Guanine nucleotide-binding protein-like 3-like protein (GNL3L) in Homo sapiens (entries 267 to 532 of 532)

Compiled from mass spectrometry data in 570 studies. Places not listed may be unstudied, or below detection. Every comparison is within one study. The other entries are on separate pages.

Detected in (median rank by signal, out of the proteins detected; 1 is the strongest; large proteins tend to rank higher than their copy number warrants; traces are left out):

• cardiac endothelial cells [#4100 of 8400 (1 study)]
• NB1 cells [#4100 of 8300 (2 studies, 3400 to 4900)]
• A549-ACE2 cells (Homo sapiens with Severe acute respiratory syndrome-related coronavirus) [#3400 of 5700 (1 study)]
• hESC-derived organoids [#3900 of 7200 (1 study)]
• endothelial colony forming cells [#4200 of 8300 (1 study)]
• SH-SY5Y cells [#4200 of 8400 (9 studies, middle half 3300 to 4700)]
• OPM-2 cells [#4100 of 8100 (1 study)]
• COR-L24 cells [#4200 of 8500 (1 study)]
• CD4+CCR6+ T cells [#3200 of 5000 (1 study)]
• VL-17A cells [#3600 of 6100 (1 study)]
• colorectal cancer organoids [#3700 of 6300 (2 studies, 3000 to 4300)]
• BT-549 cells [#3900 of 7200 (2 studies, 3300 to 4600)]
• A673 cells [#3700 of 6300 (1 study)]
• 22Rv1 cells [#3700 of 6100 (2 studies, 3100 to 4200)]
• mesangial cells [#3900 of 6800 (1 study)]
• kidney tubular epithelial cells [#4500 of 9200 (1 study)]
• ovarian clear cell carcinoma cells [#3700 of 6100 (1 study)]
• liver endothelial cells [#4400 of 8400 (1 study)]
• GSC456 glioblastoma stem cells [#4000 of 7000 (1 study)]
• blood outgrowth endothelial cells [#4400 of 8300 (1 study)]
• THP-1 macrophages [#3600 of 5500 (3 studies, 2800 to 3600)]
• pluripotent stem cells [#3600 of 5600 (1 study)]
• colon organoids [#4200 of 7500 (1 study)]
• HEL cells [#3600 of 5500 (1 study)]
• esophagus [#3800 of 5900 (2 studies, 3500 to 4000)]
• iPSC-derived macrophages [#4700 of 9100 (1 study)]
• neural progenitor cells [#4200 of 7500 (2 studies, 4000 to 4500)]
• cardiac organoids [#4000 of 6600 (1 study)]
• Hs 578T cells [#3700 of 5500 (1 study)]
• QBI-293 cells [#4100 of 7000 (1 study)]
• BJ-5ta cells [#4000 of 6400 (1 study)]
• neural stem cells [#4600 of 8400 (2 studies, 4200 to 4900)]
• lung [#4900 of 9800 (2 studies, 4800 to 5000)]
• OECM-1 cells [#4100 of 6700 (1 study)]
• low-grade serous ovarian carcinoma cell lines [#3700 of 5500 (1 study)]
• VCaP cells [#4200 of 7100 (1 study)]
• HFFF2 cells (Homo sapiens with Human betaherpesvirus 5) [#4200 of 6800 (1 study)]
• glioblastoma cells [#4700 of 8700 (2 studies, 3300 to 6200)]
• breast [#3900 of 5900 (1 study)]
• LP-1 cells [#4700 of 8100 (1 study)]
• induced neurons [#4300 of 6700 (4 studies, 1900 to 5500)]
• CD8+ CAR-T cells [#4200 of 6400 (1 study)]
• umbilical vein endothelial cells [#4200 of 6500 (1 study)]
• Ewing sarcoma cells [#4500 of 7300 (1 study)]
• telencephalic organoids [#4100 of 5900 (1 study)]
• valve interstitial cells [#4600 of 7600 (1 study)]
• medulloblastoma [#4800 of 8200 (1 study)]
• iPSC-derived midbrain progenitor cells [#4400 of 6700 (1 study)]
• mobilized peripheral blood CD34+ cells [#4900 of 8300 (1 study)]
• fibroblasts [#4600 of 7300 (3 studies, 3100 to 4900)]
• TT cells [#4800 of 8100 (1 study)]
• medulloblastoma tumor [#4900 of 8300 (1 study)]
• Merkel cell carcinoma xenograft tumor (Homo sapiens with Mus musculus) [#5600 of 11000 (1 study)]
• cholangiocytes [#4700 of 7500 (1 study)]
• HPAC cells [#4300 of 6100 (1 study)]
• A-498 cells [#4700 of 7400 (1 study)]
• articular chondrocytes [#4700 of 7200 (1 study)]
• retinal pigment epithelium [#4800 of 7100 (1 study)]
• lentoid bodies [#5300 of 8700 (1 study)]
• colorectal tumor [#5700 of 10000 (1 study)]
• fibroblasts (Homo sapiens with Murine respirovirus) [#4900 of 7300 (1 study)]
• ovarian tumor [#5200 of 8100 (2 studies, 4600 to 5800)]
• leukemic stem/progenitor cells [#5100 of 7800 (1 study)]
• iPSC-derived neural cells [#5300 of 8300 (1 study)]
• BT-20 cells [#5500 of 8100 (1 study)]
• head and neck squamous cell carcinoma tumor [#5900 of 9200 (1 study)]
• iPSC-derived dopaminergic neurons [#5800 of 8800 (1 study)]
• mammary xenograft tumor (Homo sapiens with Mus musculus) [#5800 of 8300 (1 study)]

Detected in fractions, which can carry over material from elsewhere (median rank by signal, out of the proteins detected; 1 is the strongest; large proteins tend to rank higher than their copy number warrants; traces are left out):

• H1299 cells, nuclear inclusions [#340 of 3300 (1 study)]
• HEK293T cells, microsomes [#600 of 6400 (1 study)]
• HEK293 cells, polysome fractions 11-20 [#480 of 2300 (1 study)]
• RPE1 cells, chromatin [#710 of 4600 (1 study)]
• Huh7 cells, nucleus [#740 of 4200 (1 study)]
• U2OS cells, chromatin [#690 of 3100 (1 study)]
• HEK293 cells, chromatin [#950 of 4500 (1 study)]
• HEK293 cells, polysome fractions 9-10 [#780 of 2900 (1 study)]
• fibroblasts, nucleus [#1200 of 6600 (1 study)]
• fibroblasts, nucleus (Homo sapiens with Murine respirovirus) [#1300 of 6600 (1 study)]
• BEAS-2B cells, nucleus [#1100 of 3600 (1 study)]

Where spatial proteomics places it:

• nucleus [U2OS cells, Flp-In 293 cells, iNeurons]

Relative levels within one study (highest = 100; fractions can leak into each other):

• T47D cells 100, CAL-51 cells 92, SUM149PT cells 77, MDA-MB-157 cells 71, down to HCC1419 cells 41
• induced pluripotent stem cells 100, embryoid bodies 71, foreskin fibroblasts 54
• PLB-985 cells 100, Kasumi-1 cells 69, U-937 cells 67, HL-60 cells 64, down to SET-2 cells 20
• HPB-ALL cells 100, SEM cells 92, A3 cells 90, Jurkat cells 87, down to RPMI-8402 cells 41
• KYSE-270 cells 100, SU.86.86 cells 93, COR-L24 cells 58, TT cells 36
• induced pluripotent stem cells 100, iPSC-derived endothelial cells 28, HUVEC 20
• HEK293T cells 100, Jurkat cells 86, CAL-33 cells 46, SK-N-AS cells 41
• HEK293T cells 100, HCT116 cells 97, RPE1 cells 56, U2OS cells 49
• HLE cells 100, HLF cells 60, PH5CH hepatocytes 59, HuH-6 cells 45, down to Hep3B cells 13
• LPS141 cells 100, SK-MEL-2 cells 74, BLM cells 73, SK-MEL-147 cells 72, down to K562 cells 35
• PANC-1 cells 100, MIA PaCa-2 cells 84, SW1990 cells 80, Panc 10.05 cells 79, down to AsPC-1 cells 21
• HLE cells 100, PH5CH-LTm cells 64, PH5CM-LTb1 cells 63, HLF cells 60, down to Hep3B cells 13
• GIN28 cells 100, astrocytes 79, GIN8 cells 65, GIN31 cells 39
• OVSAHO cells 100, JHOC-5 cells 94, NIH:OVCAR-3 cells 83, SK-OV-3 cells 74, down to KURAMOCHI cells 33
• MOLM-16 cells 100, K562 cells 90, NOMO-1 cells 49
• fractions of HEK293T cells: microsomes 100, REEP5-positive ER membrane vesicles 32, whole 27
• fractions of HEK293T cells: microsomes 100, SEC61b-positive ER membrane vesicles 74, whole 35

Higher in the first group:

• EBV infection (2 days) vs uninfected [primary B cells isolated from human peripheral blood and cultured]: 1.9x (n=3)
• EBV infection (4 days) vs uninfected [primary B cells isolated from human peripheral blood and cultured]: 1.4x (n=3)
• BT-549 triple-negative breast cancer cells vs non-tumorigenic MCF-10A cells [human BT-549 breast cancer cells vs human MCF-10A breast epithelial cells]: 2.9x (n=9)
• heat shock vs control [crude chromatin fraction of human HEK293 cells]: 2.6x (n=3)
• heat shock followed by recovery vs control [crude chromatin fraction of human HEK293 cells]: 2.4x (n=3)
• MG132 vs DMSO in complete medium [human HEK293T cells]: 1.6x (n=4)
• HCMV infection (72 h) vs mock, in wild-type cells [human HFF-1 foreskin fibroblasts]: 1.9x (n=4)
• iPSC 201B7 vs parental dermal fibroblasts [human induced pluripotent stem cells 201B7 vs human dermal fibroblasts HDF1388 in culture]: 4x (n=3)
• erdafitinib-resistant vs parental [human JMSU1 bladder cancer cells]: 1.5x (n=3)
• imatinib-resistant ImR vs parental K562, both drug-free [human K562 chronic myeloid leukemia cells and their imatinib-resistant derivative ImR]: 1.3x (n=4)
• differentiation day 3 (72 h) vs proliferating myoblasts (day -1) [immortalized human KM155C25 skeletal muscle satellite cells]: 1.4x (n=3)
• differentiation day 4 (96 h) vs proliferating myoblasts (day -1) [immortalized human KM155C25 skeletal muscle satellite cells]: 1.5x (n=3)
• stimulation (anti-CD3/CD28, IL-12, IL-18, 18 h) vs IL-2 only [IL-2 expanded human MAIT cells isolated from blood and cultured]: 1.8x (n=4)
• MDA-MB-231 triple-negative breast cancer cells vs non-tumorigenic MCF-10A cells [human MDA-MB-231 breast cancer cells vs human MCF-10A breast epithelial cells]: 1.9x (n=9)
• CPYPP (10 µM, 24 h) vs untreated [human MDA-MB-435 cells]: 3.1x (n=2)
• PRLX-93936 (500 nM, 10 h) vs DMSO [human PANC-1 pancreatic cancer cells]: 2.5x (n=3)
• 500 nM brequinar (24 h) vs DMSO [human PaTu-8902 pancreatic cancer cells]: 1.6x (n=3)
• 5 uM brequinar (24 h) vs DMSO [human PaTu-8902 pancreatic cancer cells]: 1.5x (n=3)
• 500 nM brequinar (7 days) vs DMSO [human PaTu-8902 pancreatic cancer cells]: 2.1x (n=3)
• long-term zinc treatment vs untreated [human PC-3 prostate cancer cells]: 1.6x (n=3)
• 10 µM TBBPA vs DMSO (8 days) [in vitro differentiated human SGBS adipocytes]: 1.5x (n=4)
• VZV infection (22 h) vs uninfected [human SK-N-BE2 neuroblastoma cells]: 1.8x (n=4)
• VZV infection (30 h) vs uninfected [human SK-N-BE2 neuroblastoma cells]: 2.1x (n=4)
• MZ1-resistant vs parental [human SUM159 breast cancer cells]: 1.8x (n=4)
• lytic reactivation vs latent, both UV-crosslinked [XRNAX interphase extracts from KSHV-infected human TREx-BCBL1-RTA cells]: 9.3x (n=2)
• temozolomide for 21 days vs untreated [human U251 glioblastoma cells under continuous temozolomide treatment]: 1.9x (n=5)
• TBXT-inhibiting DARPin D4 vs control DARPin E3_5, both with non-targeting sgRNA [human UM-Chor1 chordoma cells expressing Cas9]: 3.9x (n=3)
• TBXT-inhibiting DARPin D4 vs control DARPin E3_5, both with IGFBP3 knockout [human UM-Chor1 chordoma cells expressing Cas9]: 2.9x (n=3)

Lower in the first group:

• 6 Gy irradiation (48 h) vs untreated, in PBRM1 knockout cells [human 1BR3-hTERT immortalized fibroblasts]: 1.4x (n=2)
• 22Rv1 prostate cancer cells vs benign RWPE-1 cells, both in MEM [human 22Rv1 prostate cancer cells vs human RWPE-1 benign prostate epithelial cells]: 1.7x (n=3)
• vemurafenib (24 h) vs untreated [human A375 melanoma cells]: 1.5x (n=3)
• riboflavin-deficient vs 1 µM riboflavin medium, 144 h [human A375 melanoma cells]: 2.2x (n=5)
• gefitinib (48 h) vs untreated, both with control siRNA [human A431 epidermoid carcinoma cells]: 1.4x (n=3)
• PR8 wild-type influenza A virus infection vs mock [human A549 cells]: 1.7x (n=6)
• PR8 virus with NS1 F103/M106 infection vs mock [human A549 cells]: 1.8x (n=6)
• A. baumannii outer membrane vesicles (100 μg/ml, 3 h) vs PBS [human A549 lung epithelial cells]: 1.4x (n=5)
• IFN-beta deltaS13 10x vs mock [human A549 lung epithelial cells carrying an ISG15-promoter Renilla reporter (AIR cells)]: 1.6x (n=3)
• 24 h after induction vs uninduced, both DMSO vehicle [chromatin fraction of human BLaER1 cells]: 2.4x (n=3)
• colorectal cancer vs adenoma [colorectal carcinoma tissue vs colorectal adenoma tissue]: 3.8x (n=30)
• Torin vs DMSO [cultured human cells (FamC set)]: 1.7x (n=4)
• Torin vs DMSO [cultured human cells (FamB set)]: 1.4x (n=4)
• STM METTL3 inhibitor vs DMSO [cultured human cells]: 1.4x (n=4)
• embryoid bodies vs iPSCs [embryoid bodies differentiated from human hi12 iPSCs vs human hi12 induced pluripotent stem cells]: 1.4x (n=3)
• embryoid body differentiation vs undifferentiated stem cells [embryoid bodies differentiated from human HS980 embryonic stem cells vs human HS980 embryonic stem cells]: 1.3x (n=3)
• IFNα2a vs untreated, in USP18 knockout [human HAP1 cells]: quantified only in KO (n=3)
• gefitinib-resistant HCC827/GR vs parental HCC827 [human HCC827 lung adenocarcinoma cells]: 1.6x (n=3)
• MRPS27 knockout vs wild type [human HEK293 cells]: quantified only in wild-type (n=4)
• BI03058451 (1 µM, 24 h) vs DMSO [human HEK293 cells]: 2x (n=3)
• cycloheximide (100 µg/ml, 24 h) vs DMSO [human HEK293 cells]: 1.9x (n=3)
• CC-885 (1 µM, 24 h) vs DMSO [human HEK293 cells]: 1.9x (n=3)
• COX6B1 knockout vs wild type [human HEK293 cells]: 1.6x (n=3)
• chronic heat stress 39 °C for 1 day vs 37 °C, Hsp90β knockout [human HEK293T cells]: 1.7x (n=3)
• chronic heat stress 39 °C for 4 days vs 37 °C, Hsp90β knockout [human HEK293T cells]: 1.6x (n=3)
• DMAC1 knockout vs wild type [human HEK293T cells]: 2.2x (n=3)
• TIMMDC1 knockout vs wild type [human HEK293T cells]: 1.5x (n=3)
• cysteine-free medium vs complete medium (24 h) [human HEK293T cells]: 1.9x (n=4)
• miR-940 overexpression vs control pre-miR transfection [human HT-1080 fibrosarcoma cells]: 1.8x (n=4)
• PSTK knockout vs wild type, both treated with BSO [human HT-1080 cells]: 1.8x (n=5)
• ionizing radiation-induced senescence vs proliferating cells [human hTERT RPE-1 retinal pigment epithelial cells]: 1.6x (n=4)
• dengue virus 2 infection vs mock, in empty-vector control cells [human Huh7.5 hepatoma cells transduced with lentivirus]: 3.8x (n=5)
• Inflachromene (5 days) vs untreated [proliferative early-passage human IMR90 lung fibroblasts]: 2x (n=3)
• serum starvation (0.01% FBS, 1 day) vs complete medium [proliferative early-passage human IMR90 lung fibroblasts]: 1.5x (n=3)
• induced hepatocytes vs iPSCs, both control [induced hepatocytes differentiated from human iPSCs in culture vs human induced pluripotent stem cells]: 2.8x (n=5)
• Ngn2-induced neurons (18 days) vs hiPSCs [human hiPSC-derived Ngn2-induced neurons vs human hiPSCs]: 3.8x (n=2)
• day 1 vs day 0 of neuronal differentiation [H9 human embryonic stem cells differentiating into induced neurons by NGN2 induction]: 1.7x (n=2)
• day 2 vs day 0 of neuronal differentiation [H9 human embryonic stem cells differentiating into induced neurons by NGN2 induction]: 2.3x (n=2)
• day 4 vs day 0 of neuronal differentiation [H9 human embryonic stem cells differentiating into induced neurons by NGN2 induction]: 2.4x (n=2)
• day 6 vs day 0 of neuronal differentiation [H9 human embryonic stem cells differentiating into induced neurons by NGN2 induction]: 2.7x (n=2); this study has 3 more such comparisons
• day 7 of neuronal induction vs undifferentiated iPSCs [human iPSC-derived cells carrying doxycycline-inducible NGN2, cultured feeder-free]: 2.3x (n=3)
• day 14 of neuronal induction vs undifferentiated iPSCs [human iPSC-derived cells carrying doxycycline-inducible NGN2, cultured feeder-free]: 1.8x (n=3)
• iPSC-derived endothelial cells (day 21) vs undifferentiated iPSCs [human iPSC-derived endothelial cells vs human induced pluripotent stem cells]: 3.4x (n=3)
• day 17 of differentiation vs day 0 [human induced pluripotent stem cells differentiated into keratinocytes in culture]: 3.8x (n=5)
• day 3 of neuronal differentiation vs undifferentiated iPSCs [human KOLF2.1J iPSCs differentiated into neurons in culture]: 1.7x (n=5)
• day 7 of neuronal differentiation vs undifferentiated iPSCs [human KOLF2.1J iPSCs differentiated into neurons in culture]: 1.8x (n=5)
• day 10 of neuronal differentiation vs undifferentiated iPSCs [human KOLF2.1J iPSCs differentiated into neurons in culture]: 2.7x (n=5)
• day 14 of neuronal differentiation vs undifferentiated iPSCs [human KOLF2.1J iPSCs differentiated into neurons in culture]: 3.4x (n=5); this study has 2 more such comparisons
• day 3 vs day 0 of doxycycline-induced NGN3 differentiation [human NGN3-inducible iPSC-derived neurons (NGN3m line) differentiated in culture]: 1.7x (n=3)
• day 5 vs day 0 of doxycycline-induced NGN3 differentiation [human NGN3-inducible iPSC-derived neurons (NGN3m line) differentiated in culture]: 1.6x (n=3)
• day 13 of differentiation vs day 0 iPSCs [human Ff-I01 iPSCs differentiated into hepatocyte-like cells in 2D culture]: 1.4x (n=3)
• heat shock (0 h recovery) vs mock shock [NP-40-soluble proteins of human K562 cells]: 1.4x (n=3)
• heat shock (1 h recovery) vs mock shock [NP-40-soluble proteins of human K562 cells]: 1.3x (n=3)
• day 15 of differentiation vs day 0, wild type [human LUHMES cells differentiated towards neurons in culture]: 2.8x (n=3)
• A-83-01 vs no inhibitor, both with TGFb [human LX2 hepatic stellate cells]: 1.5x (n=3)
• long-term estrogen-deprived (LTED) cells in their own estrogen-free medium vs parental cells in normal medium [human MCF7 breast cancer cells]: 1.9x (n=3)
• long-term estrogen deprivation vs parental regular medium [human MCF7 breast cancer cells]: 1.7x (n=3)
• CD44 siRNA knockdown vs control [human MDA-MB-231 breast cancer cells]: 1.5x (n=3)
• palbociclib (7 days) vs DMSO, in serum-containing medium [human MDA-MB-231 breast cancer cells]: 1.3x (n=2)
• E14 (1 µM, 18 h) vs DMSO [human MM.1S multiple myeloma cells]: 2.2x (n=4)
• ALKAL2 with lorlatinib vs ALKAL2 alone, 24 h [human NB1 neuroblastoma cells]: 1.4x (n=2)
• olaparib plus abiraterone (24 h) vs untreated [patient-derived organoids from metastatic prostate cancer (line B110L)]: 1.5x (n=2)
• olaparib plus abiraterone vs olaparib alone (24 h) [patient-derived organoids from metastatic prostate cancer (line B110L)]: 1.6x (n=2)
• doxycycline-induced EWSR1-FLI1 knockdown vs untreated [human RD-ES Ewing sarcoma cells with doxycycline-inducible EWSR1-FLI1 shRNA]: 1.5x (n=3)
• day 3 vs day 0 of neuronal induction, 2D culture [human ReNcell neural stem cells differentiated into neurons]: 2.2x (n=2)
• day 8 vs day 0 of neuronal induction, 2D culture [human ReNcell neural stem cells differentiated into neurons]: 2.8x (n=2)
• day 18 vs day 0 of neuronal induction, 2D culture [human ReNcell neural stem cells differentiated into neurons]: 2.3x (n=2)
• day 3 vs day 0 of neuronal induction, 3D culture [human ReNcell neural stem cells differentiated into neurons]: 1.8x (n=2)
• day 8 vs day 0 of neuronal induction, 3D culture [human ReNcell neural stem cells differentiated into neurons]: 1.5x (n=2)
• palbociclib alone (enlarged) vs palbociclib plus Torin1 for 6 days [human RPE1 cells arrested in G1 with palbociclib]: 1.3x (n=3)
• FT671 vs DMSO, undifferentiated [human SH-SY5Y neuroblastoma cells]: 2.8x (n=3)
• differentiation for 10 days vs undifferentiated, wild type [human SH-SY5Y neuroblastoma cells]: 1.9x (n=3)
• hypoxia vs normoxia, both at pH 7.4 [human SW1222 colorectal cancer cells]: 1.6x (n=3)
• hypoxia vs normoxia, both at pH 6.4 [human SW1222 colorectal cancer cells]: 2.3x (n=3)
• acidic pH 6.4 vs pH 7.4, both in hypoxia [human SW1222 colorectal cancer cells]: 1.6x (n=3)
• oxaliplatin vs untreated, both with scramble siRNA [human SW620 colorectal cancer cells]: quantified only in siScramble (n=3)
• oxaliplatin vs untreated, both with OGT knockdown [human SW620 colorectal cancer cells]: 3.3x (n=3)
• SW620 vs SW480 cells [human SW620 colorectal adenocarcinoma cells vs human SW480 colorectal adenocarcinoma cells]: 1.3x (n=3)
• Semliki Forest virus infection vs mock [human THP-1 cells]: 2.5x (n=4)
• heat-inactivated MVA (12 h) vs mock-infected (12 h) [PMA-differentiated human THP-1 macrophages]: 1.3x (n=2)
• 2% DMSO vs N2B27 medium without DMSO [human naive pluripotent stem cells differentiated in 2D culture toward trophectoderm]: 2.3x
• temozolomide for 6 days vs untreated [human U251 glioblastoma cells under continuous temozolomide treatment]: 1.5x (n=5)
• aging vs control [human WI-38 fibroblast cells]: 1.5x

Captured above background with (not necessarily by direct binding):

• anti-SND1 pull-down vs IgG, uninfected cells [co-immunoprecipitations from human A549-ACE2 cells]: 2.7x (n=2)
• anti-SND1 pull-down vs IgG, SARS-CoV-2 infected cells [co-immunoprecipitations from human A549-ACE2 cells]: 2.3x (n=2)
• LNA phosphorothioate SSO pull-down vs beads alone [streptavidin bead pull-downs from lysates of differentiated human KM571 muscle cells]: quantified only in LNA SSO (n=3)
• BirA*-ARGLU1 pull-down vs BirA* alone, both vehicle-treated [BioID streptavidin pull-downs of BirA*-ARGLU1 from human Flp-In T-REx 293 cells vs streptavidin pull-downs of BirA* control from human Flp-In T-REx 293 cells]: quantified only in ARGLU1 vehicle (n=2)
• BirA*-GR pull-down vs BirA* alone, both with dexamethasone [BioID streptavidin pull-downs of BirA*-GR from human Flp-In T-REx 293 cells vs streptavidin pull-downs of BirA* control from human Flp-In T-REx 293 cells]: 5x (n=2)
• BirA*-METTL16 (N-terminal) pull-down vs NLS-BirA* [streptavidin BioID pull-downs from human HEK293 T-REx Flp-In cells]: 2x (n=3)
• ADAR1 p110 wild-type bait vs GFP control bait, interferon treated [tagged-bait pull-downs from human Flp-In T-REx 293 cells]: 25x (n=3)
• anti-FLAG (FLAG-TCF7L1) pull-down vs IgG control [chromatin immunoprecipitates from doxycycline-induced human H9-TCF7L1 embryonic stem cells]: quantified only in FLAG-TCF7L1 (n=3)
• RNase H digestion of 28S rRNA vs no RNase H [UV-crosslinked human HCT116 cells, RNA-crosslinked proteins released by targeted RNase H digestion]: 3.4x (n=5)
• RNase H digestion of full-length 45S rRNA vs no RNase H [UV-crosslinked human HCT116 cells, RNA-crosslinked proteins released by targeted RNase H digestion]: 3x (n=4)
• PLPBP co-immunoprecipitation vs control IgG [co-immunoprecipitations from human HEK293 cells]: quantified only in PLPBP IP (n=4)
• G73,74A FUBI-eS30-StHA pull-down vs HASt-GFP pull-down [StrepTactin pull-downs from human HEK293 Flp-In T-REx cells]: quantified only in G73,74A mutant (n=3)
• G74V FUBI-eS30-StHA pull-down vs HASt-GFP pull-down [StrepTactin pull-downs from human HEK293 Flp-In T-REx cells]: quantified only in G74V mutant (n=3)
• TurboID-CFTR WT pull-down vs non-transfected cells [streptavidin pull-downs of biotinylated proteins from human HEK293 cells]: quantified only in TurboID-CFTR WT (n=4)
• eGFP-FAN1 pull-down vs parental cells without GFP-FAN1 [GFP-Trap pull-downs from nuclear-enriched extracts of human HEK293 Flp-In T-REx cells]: quantified only in eGFP-FAN1 bait (n=4)
• Flag-GNL3 pull-down vs Flag vector control pull-down [anti-Flag pull-downs from human HEK293 cells stably expressing Flag vector or Flag-GNL3]: quantified only in Flag-GNL3 (n=3)
• TurboID-RNF10 (24 h) pull-down vs TurboID-eGFP (6 h induction) pull-down [streptavidin pull-downs of biotinylated proteins from human HEK293 Flp-In cells expressing TurboID-RNF10 vs streptavidin pull-downs of biotinylated proteins from human HEK293 Flp-In cells expressing TurboID-eGFP]: 2.3x (n=3)
• BmTyr with Cu labeling vs untransfected [human HEK293T cells, nucleus proximity-labeling samples]: quantified only in BmTyr Cu (n=3)
• organic solvent extraction followed by Ti4+-IMAC capture vs total cell lysate [human 293T cells]: 16x (n=3)
• organic solvent extraction of cross-linked nucleic acid-protein complexes vs total cell lysate [human 293T cells]: 6.1x (n=3)
• ZBTB7A-GFP pull-down vs GFP alone [anti-GFP chromatin pull-downs from human HEK293T cells with doxycycline-induced GFP-tagged protein]: quantified only in ZBTB7A-GFP (n=2)
• FLAG-SpCas9 wild type pull-down vs FLAG empty vector [anti-FLAG pull-downs from human HEK293T cells]: 2.3x (n=3)
• FLAG-SpCas9 EAAE mutant pull-down vs FLAG empty vector [anti-FLAG pull-downs from human HEK293T cells]: 2x (n=2)
• K1 anti-dsRNA antibody pull-down vs control, after RNase T1 treatment [anti-dsRNA antibody pull-downs from RNase T1-treated human HEK293T cell lysate]: quantified only in K1 antibody (n=4)
• BBS4-GFP pull-down vs GFP alone [anti-GFP pull-downs from human HEK293T cells transfected with GFP constructs]: 14x (n=4)
• BBS6-GFP pull-down vs GFP alone [anti-GFP pull-downs from human HEK293T cells transfected with GFP constructs]: 12x (n=4)
• PRICKLE2 miniTurboID vs miniTurboID alone [streptavidin pull-downs of biotinylated proteins from human HEK293 T-REx cells expressing miniTurboID-V5]: 3.3x (n=5)
• PRICKLE3 miniTurboID vs miniTurboID alone [streptavidin pull-downs of biotinylated proteins from human HEK293 T-REx cells expressing miniTurboID-V5]: 3.1x (n=5)
• Menin-GFP pull-down vs control agarose beads, VTP-50469 treated cells [nuclear extract pull-downs from human MV4-11 cells expressing doxycycline-induced Menin-GFP]: quantified only in VTP Menin-GFP (n=3)
• TurboID-Δ133p53β pull-down vs TurboID alone [streptavidin pull-downs from human U2OS Flp-In T-REx cells expressing TurboID fusions, induced with tetracycline for 24 h]: quantified only in Δ133p53β (n=3)
• TurboID-Δ40p53α pull-down vs TurboID alone [streptavidin pull-downs from human U2OS Flp-In T-REx cells expressing TurboID fusions, induced with tetracycline for 24 h]: quantified only in Δ40p53α (n=3)

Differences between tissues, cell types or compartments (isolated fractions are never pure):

• nucleus vs cytosol, resting cells [Homo sapiens CD4+ T cells]: 2x higher (n=3)
• nucleus vs cytoplasm in mock-infected cells [Homo sapiens cultured cells]: 24x higher (n=4)
• fibroblasts vs iPSCs [Homo sapiens]: 1.8x lower (n=3)
• foreskin fibroblasts vs H9 embryonic stem cells [Homo sapiens]: 1.4x lower (n=3)
• foreskin fibroblasts vs HS980 embryonic stem cells [Homo sapiens]: 1.6x lower (n=3)
• nuclear fraction vs cytoplasmic fraction [Homo sapiens HEK293F cells]: 6.3x higher (n=4)
• microsomes vs cell lysate [human HEK293T cells expressing cleavable epitope-tagged REEP5]: 3.3x higher (n=3)
• microsomes vs cell lysate [human HEK293T cells expressing cleavable epitope-tagged SEC61b]: 2.8x higher (n=3)
• HepG2 cells vs PH5CH hepatocytes [Homo sapiens]: 1.8x lower (n=3)
• HUVECs vs iPSCs [Homo sapiens]: 5.2x lower (n=3)

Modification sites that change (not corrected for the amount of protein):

• K297 ubiquitylation (diGly remnant) (Q9NVN8): GCN2 knockout vs AAVS1 control, both treated with azacytidine (4 h) [human HAP1 cells]: 2.9x lower (n=3)
• K327 acetylation (Q9NVN8): HDAC3 knockout with catalytically inactive HDAC3 vs wild type [human HAP1 cells]: 1.5x higher (n=3)
• K482 acetylation (Q9NVN8): HDAC3 knockout with catalytically inactive HDAC3 vs wild type [human HAP1 cells]: 1.4x higher (n=3)
• K502 acetylation (Q9NVN8): KANSL2 knockout vs wild type [human JJN3 multiple myeloma cells]: 1.8x higher (n=4)
• S465 phosphorylation (Q9NVN8): Salmonella infection (30 min) vs uninfected [human HCT116 cells]: 1.9x lower (n=3)
• S465 phosphorylation (Q9NVN8): Salmonella infection (2 h) vs uninfected [human HCT116 cells]: 1.7x lower (n=3)
• S465 phosphorylation (Q9NVN8): cisplatin for 24 h vs untreated, V5-CT45 cells [human OVCAR5 ovarian cancer cells]: quantified only in CT45 untreated (n=4)
• S465 phosphorylation (Q9NVN8): copanlisib plus subasumstat (24 h) vs vehicle control (24 h) [human pancreatic ductal adenocarcinoma cells]: 1.6x lower (n=3)
• S465 phosphorylation (Q9NVN8): USP7 inhibitor (2 h) vs untreated [human retinal pigment epithelial cells]: 1.4x higher (n=3)
• S465 phosphorylation (Q9NVN8): USP7 inhibitor (4 h) vs untreated [human retinal pigment epithelial cells]: 1.4x higher (n=2)
• S465 phosphorylation (Q9NVN8): okadaic acid vs untreated [human retinal pigment epithelial cells]: 1.4x higher (n=3)
• S465 phosphorylation (Q9NVN8): SCF (30 min) vs untreated [human skin-derived mast cells cultured from skin]: 2.1x higher (n=3)
• S465 phosphorylation (Q9NVN8): SCF (30 min) vs untreated [human skin-derived mast cells cultured from foreskin tissue]: 2.1x higher (n=3)
• S543 phosphorylation (Q9NVN8): 30 min anti-IgM stimulation vs unstimulated, both with DMSO solvent [human BL-2 Burkitt lymphoma cells]: 2.2x lower (n=2)
• S543 phosphorylation (Q9NVN8): vvDD-IL2 vaccinia virus infection vs mock [human PANC-1 pancreatic carcinoma cells]: 1.8x lower (n=4)
• T333 phosphorylation (Q9NVN8): copanlisib plus subasumstat (24 h) vs vehicle control (24 h) [human pancreatic ductal adenocarcinoma cells]: 1.8x higher (n=3)
• T333 phosphorylation (Q9NVN8): USP7 inhibitor (4 h) vs untreated [human retinal pigment epithelial cells]: 2.2x higher (n=2)